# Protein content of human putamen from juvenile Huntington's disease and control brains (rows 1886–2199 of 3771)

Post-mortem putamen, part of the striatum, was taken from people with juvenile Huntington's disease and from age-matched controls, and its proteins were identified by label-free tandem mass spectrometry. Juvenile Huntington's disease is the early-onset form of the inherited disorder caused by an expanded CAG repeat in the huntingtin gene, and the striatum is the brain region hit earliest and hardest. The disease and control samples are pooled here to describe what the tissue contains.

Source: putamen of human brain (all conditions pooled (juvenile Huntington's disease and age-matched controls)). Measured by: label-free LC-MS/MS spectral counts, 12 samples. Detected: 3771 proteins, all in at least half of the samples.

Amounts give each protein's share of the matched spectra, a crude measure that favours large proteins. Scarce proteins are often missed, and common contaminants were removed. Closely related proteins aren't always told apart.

| Rank | Gene | Description | Abundance (ppm) |
| --- | --- | --- | --- |
| 1886 | EXOC1 | Exocyst complex component 1 | 110 |
| 1887 | GLRX | Glutaredoxin-1 | 110 |
| 1888 | ACSL1 | Long-chain-fatty-acid--CoA ligase 1 | 110 |
| 1889 | DIP2C | Disco-interacting protein 2 homolog C | 110 |
| 1890 | HEBP2 | Heme-binding protein 2 | 110 |
| 1891 | IMMT | MICOS complex subunit MIC60 | 110 |
| 1892 | SLC2A1 | Solute carrier family 2, facilitated glucose transporter member 1 | 110 |
| 1893 | VPS52 | Vacuolar protein sorting-associated protein 52 homolog | 110 |
| 1894 | PPP2R5E | Serine/threonine-protein phosphatase 2A 56 kDa regulatory subunit epsilon isoform | 110 |
| 1895 | KIF1A | Kinesin-like protein KIF1A | 110 |
| 1896 | VPS33B | Vacuolar protein sorting-associated protein 33B | 110 |
| 1897 | SERPINB9 | Serpin B9 | 110 |
| 1898 | RPS12 | Small ribosomal subunit protein eS12 | 110 |
| 1899 | TAF15 | TATA-binding protein-associated factor 2N | 110 |
| 1900 | S100A10 | Protein S100-A10 | 110 |
| 1901 | PPM1B | Protein phosphatase 1B | 110 |
| 1902 | RPL27A | Large ribosomal subunit protein uL15 | 110 |
| 1903 | PSMB6 | Proteasome subunit beta type-6 | 110 |
| 1904 | TMEM205 | Transmembrane protein 205 | 110 |
| 1905 | PREX1 | Phosphatidylinositol 3,4,5-trisphosphate-dependent Rac exchanger 1 protein | 110 |
| 1906 | IGSF21 | Immunoglobulin superfamily member 21 | 110 |
| 1907 | HSPB8 | Heat shock protein beta-8 | 110 |
| 1908 | MMS19 | MMS19 nucleotide excision repair protein homolog | 110 |
| 1909 | PTPN5 | Tyrosine-protein phosphatase non-receptor type 5 | 110 |
| 1910 | PRUNE1 | Exopolyphosphatase PRUNE1 | 110 |
| 1911 | METTL26 | Methyltransferase-like 26 | 110 |
| 1912 | QNG1 | Queuosine 5'-phosphate N-glycosylase/hydrolase | 110 |
| 1913 | TMEM65 | Transmembrane protein 65 | 110 |
| 1914 | EHD2 | EH domain-containing protein 2 | 110 |
| 1915 | STAMBP | STAM-binding protein | 110 |
| 1916 | PPP1R12A | Protein phosphatase 1 regulatory subunit 12A | 110 |
| 1917 | AIMP1 | Aminoacyl tRNA synthase complex-interacting multifunctional protein 1 | 110 |
| 1918 | NPTXR | Neuronal pentraxin receptor | 110 |
| 1919 | MAL2 | Protein MAL2 | 110 |
| 1920 | LIN7A | Protein lin-7 homolog A | 110 |
| 1921 | GNPDA2 | Glucosamine-6-phosphate deaminase 2 | 110 |
| 1922 | CYFIP1 | Cytoplasmic FMR1-interacting protein 1 | 110 |
| 1923 | TMX4 | Thioredoxin-related transmembrane protein 4 | 110 |
| 1924 | FAM171B | Protein FAM171B | 110 |
| 1925 | HDDC2 | 5'-deoxynucleotidase HDDC2 | 110 |
| 1926 | PTBP2 | Polypyrimidine tract-binding protein 2 | 110 |
| 1927 | PHKB | Phosphorylase b kinase regulatory subunit beta | 110 |
| 1928 | TOMM40 | Mitochondrial import receptor subunit TOM40 homolog | 110 |
| 1929 | LYPLA1 | Acyl-protein thioesterase 1 | 110 |
| 1930 | VPS50 | Syndetin | 110 |
| 1931 | HYI | Putative hydroxypyruvate isomerase | 110 |
| 1932 | HYCC2 | Hyccin 2 | 110 |
| 1933 | SRSF7 | Serine/arginine-rich splicing factor 7 | 110 |
| 1934 | CAMSAP2 | Calmodulin-regulated spectrin-associated protein 2 | 110 |
| 1935 | SEC23A | Protein transport protein Sec23A | 110 |
| 1936 | JAM2 | Junctional adhesion molecule B | 110 |
| 1937 | GIPC1 | PDZ domain-containing protein GIPC1 | 110 |
| 1938 | TBCE | Tubulin-specific chaperone E | 110 |
| 1939 | SCN3B | Sodium channel regulatory subunit beta-3 | 110 |
| 1940 | TIMM8A | Mitochondrial import inner membrane translocase subunit Tim8 A | 110 |
| 1941 | MAP2K6 | Dual specificity mitogen-activated protein kinase kinase 6 | 110 |
| 1942 | PLD3 | 5'-3' exonuclease PLD3 | 110 |
| 1943 | ERI3 | ERI1 exoribonuclease 3 | 110 |
| 1944 | KPNA3 | Importin subunit alpha-4 | 110 |
| 1945 | CBR3 | Carbonyl reductase [NADPH] 3 | 110 |
| 1946 | CSNK2A2 | Casein kinase II subunit alpha' | 110 |
| 1947 | PSPC1 | Paraspeckle component 1 | 110 |
| 1948 | NUDT2 | Bis(5'-nucleosyl)-tetraphosphatase [asymmetrical] | 110 |
| 1949 | NUMBL | Numb-like protein | 110 |
| 1950 | AP3S1 | AP-3 complex subunit sigma-1 | 110 |
| 1951 | ACAD9 | Complex I assembly factor ACAD9, mitochondrial | 110 |
| 1952 | WDR17 | WD repeat-containing protein 17 | 110 |
| 1953 | MON2 | Protein MON2 homolog | 110 |
| 1954 | RTCA | RNA 3'-terminal phosphate cyclase | 110 |
| 1955 | MICAL3 | [F-actin]-monooxygenase MICAL3 | 110 |
| 1956 | MACROD2 | ADP-ribose glycohydrolase MACROD2 | 110 |
| 1957 | PRODH | Proline dehydrogenase 1, mitochondrial | 110 |
| 1958 | SRR | Serine racemase | 110 |
| 1959 | NDUFB1 | NADH dehydrogenase [ubiquinone] 1 beta subcomplex subunit 1 | 110 |
| 1960 | ADO | 2-aminoethanethiol dioxygenase | 110 |
| 1961 | SRPRB | Signal recognition particle receptor subunit beta | 110 |
| 1962 | TSG101 | Tumor susceptibility gene 101 protein | 110 |
| 1963 | PPP1CC | Serine/threonine-protein phosphatase PP1-gamma catalytic subunit | 110 |
| 1964 | S100A16 | Protein S100-A16 | 110 |
| 1965 | EXOC8 | Exocyst complex component 8 | 110 |
| 1966 | LINGO1 | Leucine-rich repeat and immunoglobulin-like domain-containing nogo receptor-interacting protein 1 | 110 |
| 1967 | IGBP1 | Immunoglobulin-binding protein 1 | 100 |
| 1968 | PPP6R2 | Serine/threonine-protein phosphatase 6 regulatory subunit 2 | 100 |
| 1969 | UFD1 | Ubiquitin recognition factor in ER-associated degradation protein 1 | 100 |
| 1970 | NID2 | Nidogen-2 | 100 |
| 1971 | P2RX7 | P2X purinoceptor 7 | 100 |
| 1972 | ADGRL1 | Adhesion G protein-coupled receptor L1 | 100 |
| 1973 | MCTS1 | Malignant T-cell-amplified sequence 1 | 100 |
| 1974 | SCAMP3 | Secretory carrier-associated membrane protein 3 | 100 |
| 1975 | AMPD3 | AMP deaminase 3 | 100 |
| 1976 | ADK | Adenosine kinase | 100 |
| 1977 | NDUFS1 | NADH-ubiquinone oxidoreductase 75 kDa subunit, mitochondrial | 100 |
| 1978 | MAN2C1 | Alpha-mannosidase 2C1 | 100 |
| 1979 | ADAM23 | Disintegrin and metalloproteinase domain-containing protein 23 | 100 |
| 1980 | EPM2AIP1 | EPM2A-interacting protein 1 | 100 |
| 1981 | AGPS | Alkyldihydroxyacetonephosphate synthase, peroxisomal | 100 |
| 1982 | PPP1CA | Serine/threonine-protein phosphatase PP1-alpha catalytic subunit | 100 |
| 1983 | PNPT1 | Polyribonucleotide nucleotidyltransferase 1, mitochondrial | 100 |
| 1984 | EEF1E1 | Eukaryotic translation elongation factor 1 epsilon-1 | 100 |
| 1985 | GGT7 | Glutathione hydrolase 7 | 100 |
| 1986 | UBAP2L | Ubiquitin-associated protein 2-like | 100 |
| 1987 | LAMP1 | Lysosome-associated membrane glycoprotein 1 | 100 |
| 1988 | PPM1F | Protein phosphatase 1F | 100 |
| 1989 | WIPI2 | WD repeat domain phosphoinositide-interacting protein 2 | 100 |
| 1990 | CACNA2D3 | Voltage-dependent calcium channel subunit alpha-2/delta-3 | 100 |
| 1991 | EIF2S2 | Eukaryotic translation initiation factor 2 subunit 2 | 100 |
| 1992 | TCP11L1 | T-complex protein 11-like protein 1 | 100 |
| 1993 | ABHD16A | Phosphatidylserine lipase ABHD16A | 100 |
| 1994 | GMPS | GMP synthase [glutamine-hydrolyzing] | 100 |
| 1995 | RAB6B | Ras-related protein Rab-6B | 100 |
| 1996 | ADPRS | ADP-ribosylhydrolase ARH3 | 100 |
| 1997 | ORM2 | Alpha-1-acid glycoprotein 2 | 100 |
| 1998 | SNX18 | Sorting nexin-18 | 100 |
| 1999 | SF3B1 | Splicing factor 3B subunit 1 | 100 |
| 2000 | SCAMP5 | Secretory carrier-associated membrane protein 5 | 100 |
| 2001 | F3 | Tissue factor | 100 |
| 2002 | SLC2A13 | Proton myo-inositol cotransporter | 100 |
| 2003 | DUT | Deoxyuridine 5'-triphosphate nucleotidohydrolase, mitochondrial | 100 |
| 2004 | COASY | Bifunctional coenzyme A synthase | 100 |
| 2005 | SLC4A10 | Anion exchange protein | 100 |
| 2006 | SLC25A25 | Mitochondrial adenyl nucleotide antiporter SLC25A25 | 100 |
| 2007 | AKT3 | RAC-gamma serine/threonine-protein kinase | 100 |
| 2008 | MEAK7 | MTOR-associated protein MEAK7 | 100 |
| 2009 | PDK3 | [Pyruvate dehydrogenase (acetyl-transferring)] kinase isozyme 3, mitochondrial | 100 |
| 2010 | RALB | Ras-related protein Ral-B | 100 |
| 2011 | SLC30A3 | Probable proton-coupled zinc antiporter SLC30A3 | 100 |
| 2012 | DDHD2 | Triacylglycerol hydrolase DDHD2 | 100 |
| 2013 | SLC9A1 | Sodium/hydrogen exchanger 1 | 100 |
| 2014 | SLC25A46 | Mitochondrial outer membrane protein SLC25A46 | 100 |
| 2015 | DOCK3 | Dedicator of cytokinesis protein 3 | 100 |
| 2016 | ATP5F1E/ATP5F1EP2 | ATP synthase F(1) complex subunit epsilon, mitochondrial | 100 |
| 2017 | MLEC | Malectin | 100 |
| 2018 | MLF2 | Myeloid leukemia factor 2 | 100 |
| 2019 | IAH1 | Isoamyl acetate-hydrolyzing esterase 1 homolog | 99 |
| 2020 | NACA | Nascent polypeptide-associated complex subunit alpha, muscle-specific form | 99 |
| 2021 | FHIT | Bis(5'-adenosyl)-triphosphatase | 99 |
| 2022 | MTAP | S-methyl-5'-thioadenosine phosphorylase | 99 |
| 2023 | TAOK1 | Serine/threonine-protein kinase TAO1 | 99 |
| 2024 | APOB | Apolipoprotein B-100 | 99 |
| 2025 | SLC6A3 | Sodium-dependent dopamine transporter | 99 |
| 2026 | RPS21 | Small ribosomal subunit protein eS21 | 98 |
| 2027 | COL18A1 | Collagen alpha-1(XVIII) chain | 98 |
| 2028 | TNPO2 | Transportin-2 | 98 |
| 2029 | TMED10 | Transmembrane emp24 domain-containing protein 10 | 98 |
| 2030 | TTC7B | Tetratricopeptide repeat protein 7B | 98 |
| 2031 | HMGCS1 | Hydroxymethylglutaryl-CoA synthase, cytoplasmic | 98 |
| 2032 | MT-ND4 | NADH-ubiquinone oxidoreductase chain 4 | 97 |
| 2033 | QARS1 | Glutamine--tRNA ligase | 97 |
| 2034 | KIF3A | Kinesin-like protein KIF3A | 97 |
| 2035 | MROH1 | Maestro heat-like repeat-containing protein family member 1 | 97 |
| 2036 | SDR39U1 | Epimerase family protein SDR39U1 | 97 |
| 2037 | FGF12 | Fibroblast growth factor 12 | 97 |
| 2038 | RPE | Ribulose-phosphate 3-epimerase | 97 |
| 2039 | B2M | Beta-2-microglobulin | 97 |
| 2040 | EIF3E | Eukaryotic translation initiation factor 3 subunit E | 97 |
| 2041 | EXOG | Nuclease EXOG, mitochondrial | 97 |
| 2042 | CRBN | Protein cereblon | 97 |
| 2043 | ADIRF | Adipogenesis regulatory factor | 97 |
| 2044 | CCT3 | T-complex protein 1 subunit gamma | 97 |
| 2045 | SNAP23 | Synaptosomal-associated protein 23 | 96 |
| 2046 | CCDC43 | Coiled-coil domain-containing protein 43 | 96 |
| 2047 | ASPH | Aspartyl/asparaginyl beta-hydroxylase | 96 |
| 2048 | DHRS7 | Dehydrogenase/reductase SDR family member 7 | 96 |
| 2049 | ZMPSTE24 | CAAX prenyl protease 1 homolog | 96 |
| 2050 | CFL1 | Cofilin-1 | 96 |
| 2051 | NT5C | 5'(3')-deoxyribonucleotidase, cytosolic type | 96 |
| 2052 | PLCL2 | Inactive phospholipase C-like protein 2 | 96 |
| 2053 | STX6 | Syntaxin-6 | 96 |
| 2054 | TMX3 | Protein disulfide-isomerase TMX3 | 96 |
| 2055 | PIK3R4 | Phosphoinositide 3-kinase regulatory subunit 4 | 96 |
| 2056 | CTPS2 | CTP synthase 2 | 96 |
| 2057 | LMAN2 | Vesicular integral-membrane protein VIP36 | 95 |
| 2058 | RPS15A | Small ribosomal subunit protein uS8 | 95 |
| 2059 | PSMD14 | 26S proteasome non-ATPase regulatory subunit 14 | 95 |
| 2060 | TSPAN7 | Tetraspanin-7 | 95 |
| 2061 | LAMTOR5 | Ragulator complex protein LAMTOR5 | 95 |
| 2062 | LMAN1 | Protein ERGIC-53 | 95 |
| 2063 | HDHD3 | Haloacid dehalogenase-like hydrolase domain-containing protein 3 | 94 |
| 2064 | ARF6 | ADP-ribosylation factor 6 | 94 |
| 2065 | AGAP2 | Arf-GAP with GTPase, ANK repeat and PH domain-containing protein 2 | 94 |
| 2066 | CYP46A1 | Cholesterol 24-hydroxylase | 94 |
| 2067 | PTBP1 | Polypyrimidine tract-binding protein 1 | 94 |
| 2068 | KRAS | GTPase KRas | 94 |
| 2069 | TXNDC12 | Thioredoxin domain-containing protein 12 | 94 |
| 2070 | MAP1LC3B2/MAP1LC3B | Microtubule-associated protein 1 light chain 3 beta 2 | 94 |
| 2071 | BCAM | Basal cell adhesion molecule | 94 |
| 2072 | GABARAPL1 | Gamma-aminobutyric acid receptor-associated protein-like 1 | 93 |
| 2073 | CISD2 | CDGSH iron-sulfur domain-containing protein 2 | 93 |
| 2074 | S100A9 | Protein S100-A9 | 93 |
| 2075 | COL4A1 | Collagen alpha-1(IV) chain | 93 |
| 2076 | S100A11 | Protein S100-A11 | 93 |
| 2077 | WDR77 | Methylosome protein WDR77 | 93 |
| 2078 | STX16 | Syntaxin-16 | 93 |
| 2079 | RPA1 | Replication protein A 70 kDa DNA-binding subunit | 92 |
| 2080 | SHMT2 | Serine hydroxymethyltransferase, mitochondrial | 92 |
| 2081 | EDF1 | Endothelial differentiation-related factor 1 | 92 |
| 2082 | AGAP1 | Arf-GAP with GTPase, ANK repeat and PH domain-containing protein 1 | 92 |
| 2083 | SYNPR | Synaptoporin | 92 |
| 2084 | CUTA | Protein CutA | 92 |
| 2085 | CYTH2 | Cytohesin-2 | 91 |
| 2086 | GUCY1A2 | Guanylate cyclase soluble subunit alpha-2 | 91 |
| 2087 | MIEN1 | Migration and invasion enhancer 1 | 91 |
| 2088 | RGS6 | Regulator of G-protein signaling 6 | 91 |
| 2089 | PITPNC1 | Cytoplasmic phosphatidylinositol transfer protein 1 | 91 |
| 2090 | RPL31 | Large ribosomal subunit protein eL31 | 91 |
| 2091 | BID | BH3-interacting domain death agonist | 90 |
| 2092 | CDC42SE2 | CDC42 small effector protein 2 | 90 |
| 2093 | ILK | Scaffold protein ILK | 90 |
| 2094 | H1-5 | Histone H1.5 | 90 |
| 2095 | PRKCD | Protein kinase C delta type | 90 |
| 2096 | MT-ATP6 | ATP synthase F(0) complex subunit a | 90 |
| 2097 | ABHD11 | sn-1-specific diacylglycerol lipase ABHD11 | 90 |
| 2098 | PDE12 | 2',5'-phosphodiesterase 12 | 90 |
| 2099 | TGM2 | Protein-glutamine gamma-glutamyltransferase 2 | 90 |
| 2100 | DYNLT1 | Dynein light chain Tctex-type 1 | 90 |
| 2101 | SERPINE2 | Glia-derived nexin | 90 |
| 2102 | HNRNPA0 | Heterogeneous nuclear ribonucleoprotein A0 | 89 |
| 2103 | EFTUD2 | 116 kDa U5 small nuclear ribonucleoprotein component | 89 |
| 2104 | RPS26 | Small ribosomal subunit protein eS26 | 89 |
| 2105 | ASMTL | Probable bifunctional dTTP/UTP pyrophosphatase/methyltransferase protein | 89 |
| 2106 | HSPBP1 | Hsp70-binding protein 1 | 89 |
| 2107 | PSMB7 | Proteasome subunit beta type-7 | 89 |
| 2108 | UMPS | Uridine 5'-monophosphate synthase | 88 |
| 2109 | WASF3 | Actin-binding protein WASF3 | 88 |
| 2110 | DCTN6 | Dynactin subunit 6 | 88 |
| 2111 | TRNT1 | CCA tRNA nucleotidyltransferase 1, mitochondrial | 87 |
| 2112 | FAM107B | Protein FAM107B | 87 |
| 2113 | COL6A2 | Collagen alpha-2(VI) chain | 87 |
| 2114 | PRCP | Lysosomal Pro-X carboxypeptidase | 87 |
| 2115 | SLC16A1 | Monocarboxylate transporter 1 | 87 |
| 2116 | ABRACL | Costars family protein ABRACL | 87 |
| 2117 | THOP1 | Thimet oligopeptidase | 87 |
| 2118 | SVIP | Small VCP/p97-interacting protein | 87 |
| 2119 | NDUFV3 | NADH dehydrogenase [ubiquinone] flavoprotein 3, mitochondrial | 87 |
| 2120 | GNG5 | Guanine nucleotide-binding protein G(I)/G(S)/G(O) subunit gamma-5 | 87 |
| 2121 | RBBP9 | Serine hydrolase RBBP9 | 87 |
| 2122 | ENAH | Protein enabled homolog | 86 |
| 2123 | ANK1 | Ankyrin-1 | 86 |
| 2124 | CXADR | Coxsackievirus and adenovirus receptor | 86 |
| 2125 | DLGAP3 | Disks large-associated protein 3 | 86 |
| 2126 | CDKN1B | Cyclin-dependent kinase inhibitor 1B | 86 |
| 2127 | AFDN | Afadin | 86 |
| 2128 | SNAPIN | SNARE-associated protein Snapin | 86 |
| 2129 | ETHE1 | Persulfide dioxygenase ETHE1, mitochondrial | 86 |
| 2130 | VPS11 | Vacuolar protein sorting-associated protein 11 homolog | 86 |
| 2131 | EIF3D | Eukaryotic translation initiation factor 3 subunit D | 86 |
| 2132 | GABBR2 | Gamma-aminobutyric acid type B receptor subunit 2 | 86 |
| 2133 | GRPEL1 | GrpE protein homolog 1, mitochondrial | 85 |
| 2134 | CAND2 | Cullin-associated NEDD8-dissociated protein 2 | 85 |
| 2135 | SLC27A4 | Long-chain fatty acid transport protein 4 | 85 |
| 2136 | PPIL3 | Peptidyl-prolyl cis-trans isomerase-like 3 | 85 |
| 2137 | FBL | rRNA 2'-O-methyltransferase fibrillarin | 85 |
| 2138 | TMEM35A | Novel acetylcholine receptor chaperone | 85 |
| 2139 | L3HYPDH | Trans-3-hydroxy-L-proline dehydratase | 85 |
| 2140 | HMGA1 | High mobility group protein HMG-I/HMG-Y | 85 |
| 2141 | STXBP5L | Syntaxin-binding protein 5-like | 85 |
| 2142 | WASHC5 | WASH complex subunit 5 | 85 |
| 2143 | CBX3 | Chromobox protein homolog 3 | 85 |
| 2144 | EXOC6B | Exocyst complex component 6B | 85 |
| 2145 | CIAPIN1 | Anamorsin | 85 |
| 2146 | NLN | Neurolysin, mitochondrial | 84 |
| 2147 | RGN | Regucalcin | 84 |
| 2148 | DIRAS1 | GTP-binding protein Di-Ras1 | 84 |
| 2149 | SYNGR1 | Synaptogyrin-1 | 84 |
| 2150 | PRPF8 | Pre-mRNA-processing-splicing factor 8 | 84 |
| 2151 | SAFB | Scaffold attachment factor B1 | 84 |
| 2152 | LRPAP1 | Alpha-2-macroglobulin receptor-associated protein | 84 |
| 2153 | BLMH | Bleomycin hydrolase | 84 |
| 2154 | TMEM126A | Transmembrane protein 126A | 84 |
| 2155 | GAMT | Guanidinoacetate N-methyltransferase | 83 |
| 2156 | TMED2 | Transmembrane emp24 domain-containing protein 2 | 83 |
| 2157 | C2orf88 | Small membrane A-kinase anchor protein | 83 |
| 2158 | FRRS1L | DOMON domain-containing protein FRRS1L | 83 |
| 2159 | G3BP1 | Ras GTPase-activating protein-binding protein 1 | 83 |
| 2160 | EXOC5 | Exocyst complex component 5 | 83 |
| 2161 | GCA | Grancalcin | 83 |
| 2162 | TSC22D2 | TSC22 domain family protein 2 | 83 |
| 2163 | RPA2 | Replication protein A 32 kDa subunit | 83 |
| 2164 | HSPB6 | Heat shock protein beta-6 | 83 |
| 2165 | PDAP1 | 28 kDa heat- and acid-stable phosphoprotein | 83 |
| 2166 | ANXA3 | Annexin A3 | 82 |
| 2167 | RRAS2 | Ras-related protein R-Ras2 | 82 |
| 2168 | GABBR1 | Gamma-aminobutyric acid type B receptor subunit 1 | 82 |
| 2169 | TANC2 | Protein TANC2 | 82 |
| 2170 | AIDA | Axin interactor, dorsalization-associated protein | 82 |
| 2171 | SAR1B | Small COPII coat GTPase SAR1B | 82 |
| 2172 | PPP2R5B | Serine/threonine-protein phosphatase 2A 56 kDa regulatory subunit beta isoform | 82 |
| 2173 | FAIM2 | Protein lifeguard 2 | 82 |
| 2174 | CELF2 | CUGBP Elav-like family member 2 | 82 |
| 2175 | RETREG2 | Reticulophagy regulator 2 | 82 |
| 2176 | CDK5RAP3 | CDK5 regulatory subunit-associated protein 3 | 82 |
| 2177 | PMPCA | Mitochondrial-processing peptidase subunit alpha | 82 |
| 2178 | PACS2 | Phosphofurin acidic cluster sorting protein 2 | 82 |
| 2179 | SLC7A5 | Large neutral amino acids transporter small subunit 1 | 82 |
| 2180 | NINJ2 | Ninjurin-2 | 82 |
| 2181 | MTFR1L | Mitochondrial fission regulator 1-like | 82 |
| 2182 | PSMF1 | Proteasome inhibitor PI31 subunit | 81 |
| 2183 | ATP6V1H | V-type proton ATPase subunit H | 81 |
| 2184 | CLINT1 | Clathrin interactor 1 | 81 |
| 2185 | RPL30 | Large ribosomal subunit protein eL30 | 81 |
| 2186 | MOB1B/MOB1A | MOB kinase activator 1B | 81 |
| 2187 | NDUFAF4 | NADH dehydrogenase [ubiquinone] 1 alpha subcomplex assembly factor 4 | 81 |
| 2188 | HMGB2 | High mobility group protein B2 | 81 |
| 2189 | TIAM2 | Rho guanine nucleotide exchange factor TIAM2 | 81 |
| 2190 | ITFG1 | T-cell immunomodulatory protein | 81 |
| 2191 | PHAF1 | Phagosome assembly factor 1 | 81 |
| 2192 | GYS1 | Glycogen [starch] synthase, muscle | 81 |
| 2193 | FUNDC2 | FUN14 domain-containing protein 2 | 81 |
| 2194 | TPM2 | Tropomyosin beta chain | 80 |
| 2195 | ITSN1 | Intersectin-1 | 80 |
| 2196 | TXNDC5 | Thioredoxin domain-containing protein 5 | 80 |
| 2197 | PSME2 | Proteasome activator complex subunit 2 | 80 |
| 2198 | RAB24 | Ras-related protein Rab-24 | 80 |
| 2199 | TUBG1 | Tubulin gamma-1 chain | 80 |